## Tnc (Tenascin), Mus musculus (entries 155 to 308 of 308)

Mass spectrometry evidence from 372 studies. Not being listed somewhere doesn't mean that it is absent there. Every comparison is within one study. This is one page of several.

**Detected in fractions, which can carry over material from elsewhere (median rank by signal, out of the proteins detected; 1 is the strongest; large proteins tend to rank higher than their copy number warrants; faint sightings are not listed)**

• cerebral cortex, synaptoneurosomes — #780 of 8600 (1 study)
• frontal cortex, synaptosomes — #500 of 3100 (1 study)
• skeletal muscle, insoluble fraction — #380 of 1800 (1 study)
• cerebral cortex, synaptosomes — #670 of 4800 (1 study)
• pancreatic cancer cells, culture medium — #560 of 2800 (1 study)
• cerebral cortex, synaptic fraction — #470 of 1700 (1 study)
• liver, extracellular matrix — #650 of 2800 (1 study)
• hippocampus, synaptosomes — #1000 of 6400 (2 studies, 490 to 1500)
• cerebellum, synaptic membranes — #780 of 3000 (1 study)
• brain, membranes — #1100 of 4300 (2 studies, 830 to 1300)
• spinal cord, insoluble fraction — #1000 of 3800 (1 study)
• embryonic fibroblasts, membranes — #1100 of 3700 (1 study)
• striatum, synaptosomes — #1700 of 7800 (1 study)
• brain endothelial cells, extracellular vesicles — #1400 of 4900 (1 study)
• gonadal white adipocytes, culture medium — #1900 of 6900 (1 study)
• bone marrow, cytoplasm — #2200 of 8000 (1 study)

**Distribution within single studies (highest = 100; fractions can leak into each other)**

• brain 100, kidney 65, liver 47
• intestinal smooth muscle 100, intestinal villus 65, intestinal crypt (Paneth cell-enriched) 27
• cultured microglia 100, microglia 1, BV-2 cells 1
• brain 100, kidney 43, liver 38
• large intestine 100, stomach 92, small intestine 34, brain 25, down to kidney 8
• paw skin 100, sciatic nerve 62, dorsal spinal cord 42
• cerebellum 100, striatum 32, tectum 28, hippocampus 27, down to olfactory bulb 13
• fractions of 4T1 cells: small extracellular vesicles 100, motile vesicles 42, blebbisomes 14, 2800 g pellet 12, down to large extracellular vesicles 5

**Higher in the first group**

• low-quality vs standard-quality feeder layer, medium at 6 h — conditioned medium of lethally irradiated mouse 3T3-J2 fibroblast feeder cells — 19× (n=3)
• low-quality vs standard-quality feeder layer, medium at 16 h — conditioned medium of lethally irradiated mouse 3T3-J2 fibroblast feeder cells — 96× (n=3)
• high-fat diet vs normal chow diet — aorta arch of adult male Ldlr-/- mice — 3.1× (n=5)
• high-fat diet vs regular chow diet, 3 months — aorta of Ldlr-deficient mice — 3.2× (n=4)
• high-fat diet vs regular chow diet, 6 months — aorta of Ldlr-deficient mice — 15× (n=4)
• smooth muscle Srf knockout vs Cre-negative control — whole aorta of Srf-floxed mice treated with tamoxifen — 2.9× (n=6)
• angiotensin II infusion vs no angiotensin II, in control mice — whole aorta of Srf-floxed mice treated with tamoxifen — 5.1× (n=6)
• LmnaG609G/G609G progeria (Mmp13+/+) vs wild type — aortic arch of 10-week-old mice (formalin-fixed, paraffin-embedded) — 4.4× (n=5)
• adenine-induced chronic kidney disease vs control diet, both vehicle-treated — blood serum of adult male C57BL/6JCrl mice — 2.1× (n=5)
• adenine-induced chronic kidney disease vs control diet, both vehicle-treated — tibial bone marrow of adult male C57BL/6JCrl mice — 1.7× (n=5)
• Compound 27 Elovl1 inhibitor (5 days) vs vehicle — cytoplasmic fraction of bone marrow cells from INR leukemic mice co-cultured with bone marrow endothelial cells — 1.6× (n=3)
• Pex2 knockout vs control — brainstem of 10-day-old mice — 2.3× (n=5)
• T-cadherin siRNA vs control siRNA — C2C12 mouse myotubes — 2.4× (n=4)
• Cstb knockout vs wild type — cerebellar synaptosomes of postnatal day 14 mice — 6.7× (n=5)
• Pex2 knockout vs control — cerebellum of 10-day-old mice — 1.5× (n=5)
• DSS-induced colitis vs healthy control — colon of adult C57BL/6 mice — 1.7× (n=2)
• DSS colitis day 10 vs healthy — decellularized extracellular matrix of colon from mice — 2.1× (n=5)
• C. rodentium-attached vs non-attached cells, wild-type infection at 6 dpi — EpCAM+ colonic epithelial cells sorted from distal colon of C57BL/6 mice — 1.6× (n=3)
• C. rodentium-attached vs non-attached cells, CRM12 infection at 6 dpi — EpCAM+ colonic epithelial cells sorted from distal colon of C57BL/6 mice — 1.4× (n=3)
• treated vs untreated — distal colon of mice — 2.1× (n=8)
• spared nerve injury vs sham, 10 days after surgery — L3-5 dorsal root ganglia of 4-week-old male mice — 1.6× (n=6)
• spared nerve injury vs sham, 10 days after surgery — L3-5 dorsal root ganglia of 12-week-old male mice — 1.6× (n=6)
• spared nerve injury vs sham, 14 days after surgery — L3-5 dorsal root ganglia of 4-week-old female mice — 1.6× (n=5)
• spared nerve injury vs sham, 14 days after surgery — L3-5 dorsal root ganglia of 4-week-old male mice — 1.9× (n=6); this study has 2 more such comparisons
• CYLD-deficient vs wild-type, day 3 of reprogramming — mouse embryonic fibroblasts and early iPSC colonies during reprogramming with Yamanaka factors — 4× (n=3)
• Ube2d3 knockdown vs control shRNA, both after 3 h telomere uncapping at 37 °C — TRF2ts Trf2-/-;p53-/- mouse embryonic fibroblasts — 1.8× (n=3)
• LB100 vs control shRNA without drug, both after 3 h telomere uncapping at 37 °C — TRF2ts Trf2-/-;p53-/- mouse embryonic fibroblasts — 1.6× (n=3)
• HaloTAC-3 plus dTAG-13 (10 h) vs HaloTAC-3 alone (10 h) — mouse embryonic stem cells with dTAG-degradable Pumilio proteins grown in LIF+2i — 1.7× (n=3)
• Ctu1 knockout vs control, both DMSO — mouse EPP2 pancreatic cancer cells with doxycycline-induced Cas9 — 1.6× (n=5)
• Elp3 knockout vs control, both DMSO — mouse EPP2 pancreatic cancer cells with doxycycline-induced Cas9 — 1.7× (n=5)
• RDEB vs wild type, 10 weeks old — forepaws of mice — 3.9× (n=3)
• Bud23 knockout (Mck-Cre) vs Cre-negative littermate control — hearts of 26-day-old Bud23 fl/fl mice — quantified only in Bud23 knockout (n=3)
• cardiac-specific Cox10 knockout vs wild type — heart of young mice — 2.1× (n=5)
• AAV wild-type Rbm20 vs PBS, in wild-type mice — hearts of mice — 2.8× (n=4)
• TGFB1 vs untreated, in wild-type hepatocytes — conditioned medium (secretome) of cultured wild-type mouse hepatocytes — 7.4× (n=4)
• TGFB1 vs untreated, in c-Rel knockout hepatocytes — conditioned medium (secretome) of cultured c-Rel knockout mouse hepatocytes — 3.1× (n=4)
• Sindbis-eGFP vector (72 h) vs PBS injection — organotypic hippocampal slice cultures from C57BL/6 mouse pups — 1.6× (n=6)
• CMTR1 conditional knockout (Emx1-Cre) vs wild type — hippocampus of 10-week-old male mice — 1.3× (n=4)
• Schistosoma mansoni infection (7 weeks) vs uninfected — paraffin-embedded ileum of female C57BL/6 mice — 6.6× (n=3)
• 7 weeks vs 5 weeks after Schistosoma mansoni infection — paraffin-embedded ileum of female C57BL/6 mice — 3× (n=3)
• unilateral ureteral obstruction vs sham operation — kidney of adult mice — quantified only in UUO (n=5)
• sepsis-associated acute kidney injury vs sepsis without kidney injury, both 24 h after LPS — kidney of adult male C57BL/6 mice — 3× (n=6)
• ischemia-reperfusion injury vs sham, both on control diet — kidney of male mice — 2.9× (n=3)
• ischemia-reperfusion injury vs sham, both on methionine-deprived diet — kidney of male mice — 2.4× (n=3)
• liver-specific Uox knockout vs control — kidney of mice with hepatocyte-specific Uox deletion and control mice — 4.4× (n=6)
• CCl4 vs olive oil control — liver of male C57BL/6 mice — 2× (n=3)
• hepatocyte Tsc1 knockout with RagA GTP vs wild type — livers of adult female mice after 24 h fasting — 1.5× (n=4)
• advanced NASH (fibrotic) vs normal — liver of mice — 1.8× (n=8)
• hepatocyte Atg7 knockout with p62 S351A vs control — cytoplasmic fraction of livers from 3-month-old C57BL/6 mice — 3.3×
• hepatocyte-specific Atg7 knockout vs control — cytoplasmic fraction of livers from 3-month-old C57BL/6 mice — 5.5×
• Nedd4-2 conditional knockout vs control, both on vehicle food — lungs of adult mice with doxycycline-inducible Nedd4-2 deletion in lung epithelial cells and littermate controls — quantified only in knockout (n=8)
• bleomycin-induced fibrosis at day 28 vs healthy day 0 — lung tissue of mice — 19× (n=4)
• bleomycin vs saline, in Vcan heterozygous mice — lung tissue of mice — 380× (n=3)
• bleomycin (21 days) vs PBS, in wild type — lung of adult C57BL/6J mice — 2.8× (n=3)
• 32 °C vs 37 °C, both in 350 mOsm/l medium — quiescent primary lung fibroblasts from mice, grown to confluence in culture — 1.7× (n=2)
• Ba-EVs (periodontitis model) vs control EVs — extracellular vesicles from mouse macrophage cultures — 1.3× (n=3)
• p38a deletion (4-hydroxytamoxifen) vs ethanol vehicle — mouse mammary tumour cells with a conditional p38a (Mapk14) allele, SILAC-labelled cultures — 2× (n=7)
• osmotic stress (sucrose 450 mosm/L, 24 h) vs control medium, both mock transfected — mouse embryonic fibroblast (MEF) cells — 3.6× (n=5)
• osmotic stress (sucrose 450 mosm/L, 24 h) vs control medium, both Bpgm knockdown — mouse embryonic fibroblast (MEF) cells — 2.5× (n=5)
• E15.5 vs E14 — neocortex lysate of CD-1 mice — 8.8× (n=3)
• P0 vs E17 — neocortex lysate of CD-1 mice — 3.1× (n=3)
• E17 vs E15.5 — polysome fraction from neocortex of CD-1 mice — 4.4× (n=3)
• treated vs untreated — proximal colon of mice — 2.7× (n=8)
• Pkp2 conditional knockout vs control — right ventricle of mice — 2× (n=5)
• chronic hypoxia vs standard chow diet (normoxia) — right ventricle of adult mice — quantified only in RV hypoxia (n=4)
• 14-week-old vs 4-week-old females — sciatic nerve of C57BL/6J mice — 1.9× (n=3)
• spared nerve injury vs sham surgery, 7 days after — sciatic nerve of 4-week-old male mice — 2.7× (n=6)
• spared nerve injury vs sham surgery, 14 days after — sciatic nerve of 4-week-old male mice — 4× (n=6)
• skin incision vs sham — skin of mice — 2.7× (n=3)
• imiquimod with vehicle gel vs vehicle gel only — back skin of adult mice — 2.8× (n=6)
• early pachytene vs zygotene spermatocytes — sorted male germ cells from mouse testis — 1.9× (n=3)
• smooth muscle-specific LRP1 knockout vs wild type — superior mesenteric artery of 14-week-old mice — 22× (n=4)
• old (20 months) vs young (3 months) — ventricular septum of male C57BL/6J mice — 2.2× (n=5)

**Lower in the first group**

• day 17 vs day 15 — amniotic fluid of mouse fetuses — 7.1× (n=3)
• day 17 vs day 11 — amniotic fluid of mouse fetuses — 8.8× (n=3)
• voluntary wheel running vs sedentary, female mice at ZT4 — biceps femoris muscle of young mice — 2.9× (n=3)
• 12 days after Trypanosoma brucei brucei infection vs before infection, in haptoglobin-knockout mice — blood plasma of haptoglobin-knockout mice — 2.1× (n=3)
• aged vs postnatal day 25 — brain of mice — 8.1× (n=3)
• 4 weeks vs 1 week of age — brain of C57BL/6J mice — 2.6× (n=9)
• 3 months vs 1 month old, wild type — crude synaptic vesicle fraction from brains of mice — 1.7× (n=3)
• 10 months vs 1 month old, wild type — crude synaptic vesicle fraction from brains of mice — 1.9× (n=3)
• CD3/CD28 activation for 24 h vs non-stimulated, empty vector — primary CD4+ T cells from mice transduced with an empty vector — 2.3× (n=4)
• CD3/CD28 activation for 48 h vs non-stimulated, empty vector — primary CD4+ T cells from mice transduced with an empty vector — 1.9× (n=4)
• 7-nitroindazole vs untreated, in Cntnap2 knockout — cerebral cortex of 6-week-old male mice — 1.8× (n=4)
• oxaliplatin (50 uM, 48 h) vs vehicle — cultured dorsal root ganglion explants of adult wild-type mice — 3.5× (n=4)
• oxaliplatin (25 uM, 48 h) vs vehicle — cultured dorsal root ganglion explants of adult wild-type mice — 3.5× (n=4)
• day 3 vs day 0 of reprogramming, wild-type — mouse embryonic fibroblasts and early iPSC colonies during reprogramming with Yamanaka factors — 6.4× (n=3)
• day 3 vs day 0 of reprogramming, CYLD-deficient — mouse embryonic fibroblasts and early iPSC colonies during reprogramming with Yamanaka factors — 2.3× (n=3)
• 200 nM halofuginone (5 h) vs untreated, in eIF2α S/S cells — mouse embryonic fibroblasts with wild-type eIF2α (S/S) — 1.7× (n=2)
• 200 nM halofuginone (5 h) vs untreated, in eIF2α A/A cells — mouse embryonic fibroblasts with non-phosphorylatable eIF2α (S51A, A/A) — 1.8× (n=2)
• medium from Atg7 knockout adipocytes vs medium from wild type adipocytes, both on high-fat diet — medium conditioned for 24 h by gonadal white adipose tissue adipocytes from high-fat-diet-fed mice — 5.5× (n=4)
• wild-type Citrobacter rodentium infection vs uninfected — intestinal epithelial cells isolated from the colon of mice — 1.8× (n=2)
• 4 weeks vs 1 week of age — kidney of C57BL/6J mice — 3× (n=10)
• Coasy ASO vs control ASO, both on CDAHFD — liver of mice — 1.8× (n=6)
• NPLC0393 vs no NPLC0393, both with CCl4 — liver of male C57BL/6 mice — 1.6× (n=3)
• p62 T352A knock-in vs p62 wild type, both with hepatocyte Atg7 knockout — cytoplasmic fraction of livers from 3-month-old C57BL/6 mice — 5.3×
• Adh5 knockout vs wild type, both bleomycin-treated — lung of adult C57BL/6J mice — 1.6× (n=3)
• Erk1 R84H vs wild-type Erk1, day 3 — NIH3T3 mouse fibroblast stable clones expressing human Erk1 — 2.3× (n=3)
• BB94 vs DMSO — conditioned medium of cultured pancreatic cancer cells derived from KPCP mouse tumors — 2× (n=3)
• old vs young — back skin of mice — 1.6× (n=4)
• cligosiban vs vehicle gel, both with imiquimod — back skin of adult mice — 1.9× (n=6)
• anti-IL-17RA antibody vs vehicle gel, both with imiquimod — back skin of adult mice — 1.6× (n=6)
• zygotene vs leptotene spermatocytes — sorted male germ cells from mouse testis — 2.6× (n=3)

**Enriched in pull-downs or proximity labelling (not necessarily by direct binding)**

• photosensitizer compound 2 vs control compound — cerebellum homogenates of 5-week-old mice — 11× (n=3)
• light irradiation (100 mA) vs no light — biotin-labeled proteins enriched from mouse cerebellum after in vivo photo-proximity labeling with GRID2 nanobody Nb381-DBF and labeling reagent 3 (Hyd-PEG4-dBt) — 2.3× (n=2)
• Nb381-DBF (GRID2-targeted) vs MBF-COOH photosensitizer — biotin-labeled proteins enriched from mouse cerebellum after in vivo photo-proximity labeling with labeling reagent 2 — 2.1× (n=2)
• TurboID pull-down vs general negative control — TurboID streptavidin pull-downs from mouse embryonic fibroblast cells — 2.9× (n=5)
• anti-IgLON5 antibody-induced IgLON5 cluster proximity labeling vs control IgG labeling — primary hippocampal neurons from wild-type neonatal mice cultured to DIV12, biotinylated by antibody-guided proximity labeling — 7.9× (n=4)

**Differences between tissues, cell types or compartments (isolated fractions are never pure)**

• MoVes vs small EVs — extracellular vesicles from mouse 4T1 breast cancer cells — 2.1× lower (n=3)
• MoVes vs large EVs — extracellular vesicles from mouse 4T1 breast cancer cells — 7.4× higher (n=3)
• brain capillary fraction vs whole brain lysate — Mus musculus — 3.6× lower (n=4)
• isolated brain endothelial cells vs full brain tissue — Mus musculus — 3.9× lower (n=4)
• FnBPA5-positive vs FnBPA5-negative regions — Salmonella-infected cecal mucosa of adult C57BL/6 mice, laser-capture microdissected, day 3 after infection — 5.7× higher (n=4)
• cerebellum vs hippocampus, males — Mus musculus synaptic membranes — 3.4× higher (n=4)
• cerebellum vs frontal cortex — Mus musculus — 5.1× higher (n=8)
• distal vs proximal colon epithelium — Mus musculus — 1.5× higher (n=4)
• dorsal spinal cord vs dorsal root ganglia — Mus musculus — quantified only in Spinal cord (n=6)
• hippocampus vs cerebral cortex — Mus musculus — 1.6× higher (n=16)
• crypt region (Paneth cell-enriched) vs villi — laser-capture microdissected regions of mouse small intestine — 2.4× lower (n=3)
• crypt region (Paneth cell-enriched) vs smooth muscle — laser-capture microdissected regions of mouse small intestine — 3.5× lower (n=3)
• kidney vs brain — Mus musculus — 1.6× lower (n=2)
• kidney vs brain — Mus musculus — 2.4× lower (n=2)
• kidney vs liver, ZT4 — Mus musculus nuclear extract — 2.1× lower (n=3)
• abscess vs cortex, 4 days post infection — Mus musculus — quantified only in Abscess 4 dpi (n=3)
• liver vs brain — Mus musculus — 2.1× lower (n=2)
• liver vs brain — Mus musculus — 2.7× lower (n=2)
• epithelial cell-enriched fraction vs whole jejunum tissue — Mus musculus — 6.6× lower (n=9)
• tendon vs muscle-tendon junction — soleus muscle of mice, dissected into parts — 3.8× higher (n=4)

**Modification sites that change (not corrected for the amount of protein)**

• S72 phosphorylation (Q80YX1): TNF vs untreated, both insulin-stimulated — mouse 3T3-L1 adipocytes differentiated in culture — 2.4× higher (n=4)
• S72 phosphorylation (Q80YX1): TNF vs untreated, both unstimulated — mouse 3T3-L1 adipocytes differentiated in culture — 3.2× higher (n=4)